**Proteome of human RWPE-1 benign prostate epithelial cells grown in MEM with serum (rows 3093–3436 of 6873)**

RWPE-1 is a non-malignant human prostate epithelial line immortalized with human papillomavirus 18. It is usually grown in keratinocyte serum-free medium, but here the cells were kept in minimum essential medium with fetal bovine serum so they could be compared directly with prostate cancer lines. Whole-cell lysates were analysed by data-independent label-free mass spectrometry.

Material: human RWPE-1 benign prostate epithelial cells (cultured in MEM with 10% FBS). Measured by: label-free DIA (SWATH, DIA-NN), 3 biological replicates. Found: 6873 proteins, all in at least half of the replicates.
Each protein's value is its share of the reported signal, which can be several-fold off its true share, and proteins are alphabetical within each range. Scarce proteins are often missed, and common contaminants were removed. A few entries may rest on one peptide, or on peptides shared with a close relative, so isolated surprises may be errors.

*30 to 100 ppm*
- AARS2 – Alanine--tRNA ligase, mitochondrial [Q5JTZ9]
- AASS – Alpha-aminoadipic semialdehyde synthase, mitochondrial [Q9UDR5]
- ABCA2 – ATP-binding cassette sub-family A member 2 [Q9BZC7]
- ACAD10 – Acyl-CoA dehydrogenase family member 10 [Q6JQN1]
- ACOT1 – Acyl-coenzyme A thioesterase 1 [Q86TX2]
- ACSL4 – Long-chain-fatty-acid--CoA ligase 4 [O60488]
- ACTR10 – Actin-related protein 10 [Q9NZ32]
- ADNP – Activity-dependent neuroprotector homeobox protein [Q9H2P0]
- AGFG1 – Arf-GAP domain and FG repeat-containing protein 1 [P52594]
- AGO3 – Protein argonaute-3 [Q9H9G7]
- AGPAT1 – 1-acyl-sn-glycerol-3-phosphate acyltransferase alpha [Q99943]
- AGPAT2 – 1-acyl-sn-glycerol-3-phosphate acyltransferase beta [O15120]
- ALG3 – Dol-P-Man:Man(5)GlcNAc(2)-PP-Dol alpha-1,3-mannosyltransferase [Q92685]
- AMDHD2 – N-acetylglucosamine-6-phosphate deacetylase [Q9Y303]
- AP1S1 – AP-1 complex subunit sigma-1A [P61966]
- ARAF – Serine/threonine-protein kinase A-Raf [P10398]
- ARFIP2 – Arfaptin-2 [P53365]
- ARHGEF2 – Rho guanine nucleotide exchange factor 2 [Q92974]
- ARID2 – AT-rich interactive domain-containing protein 2 [Q68CP9]
- ARL2 – ADP-ribosylation factor-like protein 2 [P36404]
- ARMC10 – Armadillo repeat-containing protein 10 [Q8N2F6]
- ARMT1 – Damage-control phosphatase ARMT1 [Q9H993]
- ASAH1 – Acid ceramidase [Q13510]
- ASDURF – ASNSD1 upstream open reading frame protein [L0R819]
- ASL – Argininosuccinate lyase [P04424]
- ATG7 – Ubiquitin-like modifier-activating enzyme ATG7 [O95352]
- AUP1 – Lipid droplet-regulating VLDL assembly factor AUP1 [Q9Y679]
- BABAM1 – BRISC and BRCA1-A complex member 1 [Q9NWV8]
- BAG5 – BAG family molecular chaperone regulator 5 [Q9UL15]
- BPNT2 – Golgi-resident adenosine 3',5'-bisphosphate 3'-phosphatase [Q9NX62]
- BUD13 – BUD13 homolog [Q9BRD0]
- C11orf54 – Ester hydrolase C11orf54 [Q9H0W9]
- C6orf132 – Uncharacterized protein C6orf132 [Q5T0Z8]
- C8orf33 – UPF0488 protein C8orf33 [Q9H7E9]
- CASKIN2 – Caskin-2 [Q8WXE0]
- CASP4 – Caspase-4 [P49662]
- CASP7 – Caspase-7 [P55210]
- CBR4 – 3-oxoacyl-[acyl-carrier-protein] reductase [Q8N4T8]
- CCDC50 – Coiled-coil domain-containing protein 50 [Q8IVM0]
- CCDC51 – Mitochondrial potassium channel [Q96ER9]
- CCDC59 – Thyroid transcription factor 1-associated protein 26 [Q9P031]
- CCDC86 – Coiled-coil domain-containing protein 86 [Q9H6F5]
- CCDC9 – Coiled-coil domain-containing protein 9 [Q9Y3X0]
- CCDC93 – Coiled-coil domain-containing protein 93 [Q567U6]
- CD2BP2 – CD2 antigen cytoplasmic tail-binding protein 2 [O95400]
- CDC16 – Cell division cycle protein 16 homolog [Q13042]
- CDC27 – Cell division cycle protein 27 homolog [P30260]
- CDC42BPB – Serine/threonine-protein kinase MRCK beta [Q9Y5S2]
- CDKN1A – Cyclin-dependent kinase inhibitor 1 [P38936]
- CDS1 – Phosphatidate cytidylyltransferase 1 [Q92903]
- CELF3 – CUGBP Elav-like family member 3 [Q5SZQ8]
- CLDN1 – Claudin-1 [O95832]
- CLPB – Mitochondrial disaggregase [Q9H078]
- CLPTM1 – Putative lipid scramblase CLPTM1 [O96005]
- CMTR1 – Cap-specific mRNA (nucleoside-2'-O-)-methyltransferase 1 [Q8N1G2]
- COA6 – Cytochrome c oxidase assembly factor 6 homolog [Q5JTJ3]
- COG2 – Conserved oligomeric Golgi complex subunit 2 [Q14746]
- COMMD3 – COMM domain-containing protein 3 [Q9UBI1]
- COMMD4 – COMM domain-containing protein 4 [Q9H0A8]
- COQ3 – Ubiquinone biosynthesis O-methyltransferase, mitochondrial [Q9NZJ6]
- CORO7 – Coronin-7 [P57737]
- CRIPT – Cysteine-rich PDZ-binding protein [Q9P021]
- CSK – Tyrosine-protein kinase CSK [P41240]
- CTBP1 – C-terminal-binding protein 1 [Q13363]
- CTNNA2 – Catenin alpha-2 [P26232]
- CTSL – Procathepsin L [P07711]
- CUL1 – Cullin-1 [Q13616]
- CUL4A – Cullin-4A [Q13619]
- CUSTOS – Protein CUSTOS [Q96C57]
- CYTH2 – Cytohesin-2 [Q99418]
- CZIB – CXXC motif containing zinc binding protein [Q9NWV4]
- DCP1A – mRNA-decapping enzyme 1A [Q9NPI6]
- DCTD – Deoxycytidylate deaminase [P32321]
- DDX59 – Probable ATP-dependent RNA helicase DDX59 [Q5T1V6]
- DENND2B – DENN domain-containing protein 2B [P78524]
- DHFR – Dihydrofolate reductase [P00374]
- DHX38 – Pre-mRNA-splicing factor ATP-dependent RNA helicase PRP16 [Q92620]
- DIMT1 – Dimethyladenosine transferase [Q9UNQ2]
- DMAC2L – ATP synthase subunit s, mitochondrial [Q99766]
- DNAJC10 – DnaJ homolog subfamily C member 10 [Q8IXB1]
- DNAJC17 – DnaJ homolog subfamily C member 17 [Q9NVM6]
- DNTTIP1 – Deoxynucleotidyltransferase terminal-interacting protein 1 [Q9H147]
- DOLPP1 – Dolichyldiphosphatase 1 [Q86YN1]
- DUS3L – tRNA-dihydrouridine(47) synthase [NAD(P)(+)]-like [Q96G46]
- ECI2 – Enoyl-CoA delta isomerase 2 [O75521]
- EEF1AKMT4 – EEF1A lysine methyltransferase 4 [P0DPD7]
- EIF1AD – Probable RNA-binding protein EIF1AD [Q8N9N8]
- EIF4G3 – Eukaryotic translation initiation factor 4 gamma 3 [O43432]
- ELF3 – ETS-related transcription factor Elf-3 [P78545]
- ELP1 – Elongator complex protein 1 [O95163]
- EMC4 – ER membrane protein complex subunit 4 [Q5J8M3]
- ERC1 – ELKS/Rab6-interacting/CAST family member 1 [Q8IUD2]
- ERLIN1 – Erlin-1 [O75477]
- ESF1 – ESF1 homolog [Q9H501]
- EXOC5 – Exocyst complex component 5 [O00471]
- F3 – Tissue factor [P13726]
- FADS2 – Acyl-CoA 6-desaturase [O95864]
- FAM136A – Protein FAM136A [Q96C01]
- FDX1 – Adrenodoxin, mitochondrial [P10109]
- FERMT1 – Fermitin family homolog 1 [Q9BQL6]
- FITM2 – Acyl-coenzyme A diphosphatase FITM2 [Q8N6M3]
- FKBP15 – FK506-binding protein 15 [Q5T1M5]
- FKBP8 – Peptidyl-prolyl cis-trans isomerase FKBP8 [Q14318]
- FLAD1 – FAD synthase [Q8NFF5]
- FNBP1L – Formin-binding protein 1-like [Q5T0N5]
- FNBP4 – Formin-binding protein 4 [Q8N3X1]
- FRYL – Protein furry homolog-like [O94915]
- FYTTD1 – UAP56-interacting factor [Q96QD9]
- GALNT12 – Polypeptide N-acetylgalactosaminyltransferase 12 [Q8IXK2]
- GALNT7 – N-acetylgalactosaminyltransferase 7 [Q86SF2]
- GATC – Glutamyl-tRNA(Gln) amidotransferase subunit C, mitochondrial [O43716]
- GATD1 – Glutamine amidotransferase-like class 1 domain-containing protein 1 [Q8NB37]
- GCC1 – GRIP and coiled-coil domain-containing protein 1 [Q96CN9]
- GCLM – Glutamate--cysteine ligase regulatory subunit [P48507]
- GLDC – Glycine dehydrogenase (decarboxylating), mitochondrial [P23378]
- GLMN – Glomulin [Q92990]
- GMPPA – Mannose-1-phosphate guanylyltransferase regulatory subunit alpha [Q96IJ6]
- GOLGA7 – Golgin subfamily A member 7 [Q7Z5G4]
- GOLGB1 – Golgin subfamily B member 1 [Q14789]
- GOLPH3L – Golgi phosphoprotein 3-like [Q9H4A5]
- GRPEL2 – GrpE protein homolog 2, mitochondrial [Q8TAA5]
- GYS1 – Glycogen [starch] synthase, muscle [P13807]
- HDAC6 – Protein deacetylase HDAC6 [Q9UBN7]
- HEBP1 – Heme-binding protein 1 [Q9NRV9]
- HELLS – Lymphoid-specific helicase [Q9NRZ9]
- HEXIM1 – Protein HEXIM1 [O94992]
- HIRIP3 – HIRA-interacting protein 3 [Q9BW71]
- HPSE – Heparanase [Q9Y251]
- HS1BP3 – HCLS1-binding protein 3 [Q53T59]
- HSF1 – Heat shock factor protein 1 [Q00613]
- IMPA2 – Inositol monophosphatase 2 [O14732]
- ISCA1 – Iron-sulfur cluster assembly 1 homolog, mitochondrial [Q9BUE6]
- JUNB – Transcription factor JunB [P17275]
- KCT2 – Keratinocyte-associated transmembrane protein 2 [Q8NC54]
- KDM2A – Lysine-specific demethylase 2A [Q9Y2K7]
- KDSR – 3-ketodihydrosphingosine reductase [Q06136]
- KIAA1217 – Sickle tail protein homolog [Q5T5P2]
- KLC3 – Kinesin light chain 3 [Q6P597]
- KRI1 – Protein KRI1 homolog [Q8N9T8]
- LAMB3 – Laminin subunit beta-3 [Q13751]
- LGALSL – Galectin-related protein [Q3ZCW2]
- LIMCH1 – LIM and calponin homology domains-containing protein 1 [Q9UPQ0]
- LIPE – Hormone-sensitive lipase [Q05469]
- LMO7 – LIM domain only protein 7 [Q8WWI1]
- LPCAT3 – Lysophospholipid acyltransferase 5 [Q6P1A2]
- LRRC40 – Leucine-rich repeat-containing protein 40 [Q9H9A6]
- LRRC8A – Volume-regulated anion channel subunit LRRC8A [Q8IWT6]
- LSM14B – Protein LSM14 homolog B [Q9BX40]
- MACROD1 – ADP-ribose glycohydrolase MACROD1 [Q9BQ69]
- MAP1B – Microtubule-associated protein 1B [P46821]
- MAP2K4 – Dual specificity mitogen-activated protein kinase kinase 4 [P45985]
- MAPK9 – Mitogen-activated protein kinase 9 [P45984]
- MCM10 – Protein MCM10 homolog [Q7L590]
- MIA3 – Transport and Golgi organization protein 1 homolog [Q5JRA6]
- MICALL1 – MICAL-like protein 1 [Q8N3F8]
- MLLT1 – Protein ENL [Q03111]
- MPHOSPH10 – U3 small nucleolar ribonucleoprotein protein MPP10 [O00566]
- MPI – Mannose-6-phosphate isomerase [P34949]
- MRM2 – rRNA methyltransferase 2, mitochondrial [Q9UI43]
- MRM3 – rRNA methyltransferase 3, mitochondrial [Q9HC36]
- MRPL30 – Large ribosomal subunit protein uL30m [Q8TCC3]
- MRPL35 – Large ribosomal subunit protein bL35m [Q9NZE8]
- MRPL57 – Large ribosomal subunit protein mL63 [Q9BQC6]
- MRPS5 – Small ribosomal subunit protein uS5m [P82675]
- MRPS6 – Small ribosomal subunit protein bS6m [P82932]
- MSI2 – RNA-binding protein Musashi homolog 2 [Q96DH6]
- MSMO1 – Methylsterol monooxygenase 1 [Q15800]
- MTARC1 – Mitochondrial amidoxime-reducing component 1 [Q5VT66]
- MTPN – Myotrophin [P58546]
- MTRES1 – Mitochondrial transcription rescue factor 1 [Q9P0P8]
- NAA16 – N-alpha-acetyltransferase 16, NatA auxiliary subunit [Q6N069]
- NACC1 – Nucleus accumbens-associated protein 1 [Q96RE7]
- NAT14 – Probable N-acetyltransferase 14 [Q8WUY8]
- NBN – Nibrin [O60934]
- NDC1 – Nucleoporin NDC1 [Q9BTX1]
- NDUFA12 – NADH dehydrogenase [ubiquinone] 1 alpha subcomplex subunit 12 [Q9UI09]
- NDUFAB1 – Acyl carrier protein, mitochondrial [O14561]
- NDUFAF7 – Protein arginine methyltransferase NDUFAF7, mitochondrial [Q7L592]
- NDUFB1 – NADH dehydrogenase [ubiquinone] 1 beta subcomplex subunit 1 [O75438]
- NDUFB5 – NADH dehydrogenase [ubiquinone] 1 beta subcomplex subunit 5, mitochondrial [O43674]
- NECTIN2 – Nectin-2 [Q92692]
- NEDD4L – E3 ubiquitin-protein ligase NEDD4-like [Q96PU5]
- NHSL3 – NHS-like protein 3 [Q9P206]
- NMD3 – 60S ribosomal export protein NMD3 [Q96D46]
- NOC4L – Nucleolar complex protein 4 homolog [Q9BVI4]
- NOP14 – Nucleolar protein 14 [P78316]
- NOP9 – Nucleolar protein 9 [Q86U38]
- NOSIP – Nitric oxide synthase-interacting protein [Q9Y314]
- NOTCH1 – Neurogenic locus notch homolog protein 1 [P46531]
- NPEPL1 – Probable aminopeptidase NPEPL1 [Q8NDH3]
- NSL1 – Kinetochore-associated protein NSL1 homolog [Q96IY1]
- NSUN5 – 28S rRNA (cytosine-C(5))-methyltransferase [Q96P11]
- NT5C3A – Cytosolic 5'-nucleotidase 3A [Q9H0P0]
- NUDT2 – Bis(5'-nucleosyl)-tetraphosphatase [asymmetrical] [P50583]
- NUDT3 – Diphosphoinositol polyphosphate phosphohydrolase 1 [O95989]
- NUP188 – Nucleoporin NUP188 [Q5SRE5]
- OS9 – Protein OS-9 [Q13438]
- OSBPL11 – Oxysterol-binding protein-related protein 11 [Q9BXB4]
- OSBPL8 – Oxysterol-binding protein-related protein 8 [Q9BZF1]
- OTULIN – Ubiquitin thioesterase otulin [Q96BN8]
- P3H2 – Prolyl 3-hydroxylase 2 [Q8IVL5]
- PARP14 – Protein mono-ADP-ribosyltransferase PARP14 [Q460N5]
- PATL1 – Protein PAT1 homolog 1 [Q86TB9]
- PAWR – PRKC apoptosis WT1 regulator protein [Q96IZ0]
- PBRM1 – Protein polybromo-1 [Q86U86]
- PCIF1 – mRNA (2'-O-methyladenosine-N(6)-)-methyltransferase [Q9H4Z3]
- PDCL – Phosducin-like protein [Q13371]
- PDF – Peptide deformylase, mitochondrial [Q9HBH1]
- PDPK1 – 3-phosphoinositide-dependent protein kinase 1 [O15530]
- PIP5K1A – Phosphatidylinositol 4-phosphate 5-kinase type-1 alpha [Q99755]
- POGLUT1 – Protein O-glucosyltransferase 1 [Q8NBL1]
- POLDIP3 – Polymerase delta-interacting protein 3 [Q9BY77]
- POLR2C – DNA-directed RNA polymerase II subunit RPB3 [P19387]
- POLR2G – DNA-directed RNA polymerase II subunit RPB7 [P62487]
- POLR2I – DNA-directed RNA polymerase II subunit RPB9 [P36954]
- POP1 – Ribonucleases P/MRP protein subunit POP1 [Q99575]
- POP4 – Ribonuclease P protein subunit p29 [O95707]
- PPFIA1 – Liprin-alpha-1 [Q13136]
- PPFIBP1 – Liprin-beta-1 [Q86W92]
- PPP1R8 – Nuclear inhibitor of protein phosphatase 1 [Q12972]
- PPP4R3A – Serine/threonine-protein phosphatase 4 regulatory subunit 3A [Q6IN85]
- PRCP – Lysosomal Pro-X carboxypeptidase [P42785]
- PRKCD – Protein kinase C delta type [Q05655]
- PRKD1 – Serine/threonine-protein kinase D1 [Q15139]
- PRORP – Mitochondrial ribonuclease P catalytic subunit [O15091]
- PSEN1 – Presenilin-1 [P49768]
- PSMB10 – Proteasome subunit beta type-10 [P40306]
- PTBP3 – Polypyrimidine tract-binding protein 3 [O95758]
- PTPN23 – Tyrosine-protein phosphatase non-receptor type 23 [Q9H3S7]
- PTPRK – Receptor-type tyrosine-protein phosphatase kappa [Q15262]
- PUS7 – Pseudouridylate synthase 7 homolog [Q96PZ0]
- PXMP2 – Peroxisomal membrane protein 2 [Q9NR77]
- RABGAP1 – Rab GTPase-activating protein 1 [Q9Y3P9]
- RABGGTB – Geranylgeranyl transferase type-2 subunit beta [P53611]
- RABL3 – Rab-like protein 3 [Q5HYI8]
- RALB – Ras-related protein Ral-B [P11234]
- RANBP6 – Ran-binding protein 6 [O60518]
- RANBP9 – Ran-binding protein 9 [Q96S59]
- RBBP5 – Retinoblastoma-binding protein 5 [Q15291]
- RBM34 – RNA-binding protein 34 [P42696]
- REL – Proto-oncogene c-Rel [Q04864]
- RETSAT – All-trans-retinol 13,14-reductase [Q6NUM9]
- RHEB – GTP-binding protein Rheb [Q15382]
- RHOBTB3 – Rho-related BTB domain-containing protein 3 [O94955]
- RIOX2 – Ribosomal oxygenase 2 [Q8IUF8]
- RMND1 – Required for meiotic nuclear division protein 1 homolog [Q9NWS8]
- RNF213 – E3 ubiquitin-protein ligase RNF213 [Q63HN8]
- RPP25 – Ribonuclease P protein subunit p25 [Q9BUL9]
- RPRD1A – Regulation of nuclear pre-mRNA domain-containing protein 1A [Q96P16]
- RRM2 – Ribonucleoside-diphosphate reductase subunit M2 [P31350]
- RRM2B – Ribonucleoside-diphosphate reductase subunit M2 B [Q7LG56]
- RRP36 – Ribosomal RNA processing protein 36 homolog [Q96EU6]
- RTF2 – Replication termination factor 2 [Q9BY42]
- RTN4IP1 – NAD(P)H oxidoreductase RTN4IP1, mitochondrial [Q8WWV3]
- RWDD1 – RWD domain-containing protein 1 [Q9H446]
- SAAL1 – Protein SAAL1 [Q96ER3]
- SAP30BP – SAP30-binding protein [Q9UHR5]
- SCO2 – Protein SCO2 homolog, mitochondrial [O43819]
- SDCBP – Syntenin-1 [O00560]
- SDE2 – Splicing regulator SDE2 [Q6IQ49]
- SENP3 – Sentrin-specific protease 3 [Q9H4L4]
- SETD3 – Actin-histidine N-methyltransferase [Q86TU7]
- SH3BGRL – Adapter SH3BGRL [O75368]
- SH3GLB1 – Endophilin-B1 [Q9Y371]
- SHC1 – SHC-transforming protein 1 [P29353]
- SHPK – Sedoheptulokinase [Q9UHJ6]
- SIL1 – Nucleotide exchange factor SIL1 [Q9H173]
- SIN3A – Paired amphipathic helix protein Sin3a [Q96ST3]
- SKIC2 – Superkiller complex protein 2 [Q15477]
- SLC12A2 – Solute carrier family 12 member 2 [P55011]
- SLC25A19 – Mitochondrial thiamine pyrophosphate carrier [Q9HC21]
- SLC25A29 – Mitochondrial basic amino acids transporter [Q8N8R3]
- SLC27A2 – Long-chain fatty acid transport protein 2 [O14975]
- SLC67A1 – Solute carrier family 67 member A1 [Q96BI1]
- SLTM – SAFB-like transcription modulator [Q9NWH9]
- SMCHD1 – Structural maintenance of chromosomes flexible hinge domain-containing protein 1 [A6NHR9]
- SMIM12 – Small integral membrane protein 12 [Q96EX1]
- SMPD4 – Sphingomyelin phosphodiesterase 4 [Q9NXE4]
- SPAG1 – Sperm-associated antigen 1 [Q07617]
- SPIN1 – Spindlin-1 [Q9Y657]
- SPOUT1 – 28S rRNA (uridine-N(3))-methyltransferase [Q5T280]
- SRPK1 – SRSF protein kinase 1 [Q96SB4]
- SSU72 – RNA polymerase II subunit A C-terminal domain phosphatase SSU72 [Q9NP77]
- STAG1 – Cohesin subunit SA-1 [Q8WVM7]
- STARD13 – StAR-related lipid transfer protein 13 [Q9Y3M8]
- STAT6 – Signal transducer and activator of transcription 6 [P42226]
- STRBP – Spermatid perinuclear RNA-binding protein [Q96SI9]
- STXBP1 – Syntaxin-binding protein 1 [P61764]
- SURF1 – Surfeit locus protein 1 [Q15526]
- SYNE2 – Nesprin-2 [Q8WXH0]
- TARS2 – Threonine--tRNA ligase, mitochondrial [Q9BW92]
- TBCD – Tubulin-specific chaperone D [Q9BTW9]
- TBP – TATA-box-binding protein [P20226]
- TCP11L1 – T-complex protein 11-like protein 1 [Q9NUJ3]
- TDG – G/T mismatch-specific thymine DNA glycosylase [Q13569]
- TGOLN2 – Trans-Golgi network integral membrane protein 2 [O43493]
- TIMP3 – Metalloproteinase inhibitor 3 [P35625]
- TMEM160 – Transmembrane protein 160 [Q9NX00]
- TMEM192 – Transmembrane protein 192 [Q8IY95]
- TMEM41A – Transmembrane protein 41A [Q96HV5]
- TMX4 – Thioredoxin-related transmembrane protein 4 [Q9H1E5]
- TNPO3 – Transportin-3 [Q9Y5L0]
- TP63 – Tumor protein 63 [Q9H3D4]
- TRIP12 – E3 ubiquitin-protein ligase TRIP12 [Q14669]
- TRIQK – Triple QxxK/R motif-containing protein [Q629K1]
- TRMT11 – tRNA (guanine(10)-N(2))-methyltransferase TRMT11 [Q7Z4G4]
- TRMT5 – tRNA (guanine(37)-N(1))-methyltransferase [Q32P41]
- TRMT61B – tRNA (adenine(58)-N(1))-methyltransferase, mitochondrial [Q9BVS5]
- TRPC4/TRPC5 – Short transient receptor potential channel 4 [Q9UBN4]
- TRUB2 – Pseudouridylate synthase TRUB2, mitochondrial [O95900]
- TSR3 – 18S rRNA aminocarboxypropyltransferase [Q9UJK0]
- TUBAL3 – Tubulin alpha chain-like 3 [A6NHL2]
- TUBB3 – Tubulin beta-3 chain [Q13509]
- TUBGCP4 – Gamma-tubulin complex component 4 [Q9UGJ1]
- TUT7 – Terminal uridylyltransferase 7 [Q5VYS8]
- TXNL4A – Thioredoxin-like protein 4A [P83876]
- UAP1 – UDP-N-acetylhexosamine pyrophosphorylase [Q16222]
- UAP1L1 – UDP-N-acetylhexosamine pyrophosphorylase-like protein 1 [Q3KQV9]
- UBE2G2 – Ubiquitin-conjugating enzyme E2 G2 [P60604]
- UBE2T – Ubiquitin-conjugating enzyme E2 T [Q9NPD8]
- UBL4A – Ubiquitin-like protein 4A [P11441]
- UBR5 – E3 ubiquitin-protein ligase UBR5 [O95071]
- UQCR11 – Cytochrome b-c1 complex subunit 10 [O14957]
- URB1 – Nucleolar pre-ribosomal-associated protein 1 [O60287]
- UTP3 – Something about silencing protein 10 [Q9NQZ2]
- UTP6 – U3 small nucleolar RNA-associated protein 6 homolog [Q9NYH9]
- VPS33A – Vacuolar protein sorting-associated protein 33A [Q96AX1]
- VTI1B – Vesicle transport through interaction with t-SNAREs homolog 1B [Q9UEU0]
- WASHC3 – WASH complex subunit 3 [Q9Y3C0]
- WASHC4 – WASH complex subunit 4 [Q2M389]
- WDHD1 – WD repeat and HMG-box DNA-binding protein 1 [O75717]
- WDR26 – WD repeat-containing protein 26 [Q9H7D7]
- WDR46 – WD repeat-containing protein 46 [O15213]
- WLS – Protein wntless homolog [Q5T9L3]
- WRNIP1 – ATPase WRNIP1 [Q96S55]
- XRCC1 – DNA repair protein XRCC1 [P18887]
- XRCC4 – DNA repair protein XRCC4 [Q13426]
- YLPM1 – YLP motif-containing protein 1 [P49750]
- YTHDF1 – YTH domain-containing family protein 1 [Q9BYJ9]
- YTHDF2 – YTH domain-containing family protein 2 [Q9Y5A9]
- ZDHHC13 – Palmitoyltransferase ZDHHC13 [Q8IUH4]
- ZFPL1 – Zinc finger protein-like 1 [O95159]
- ZMIZ2 – Zinc finger MIZ domain-containing protein 2 [Q8NF64]
- ZNF598 – E3 ubiquitin-protein ligase ZNF598 [Q86UK7]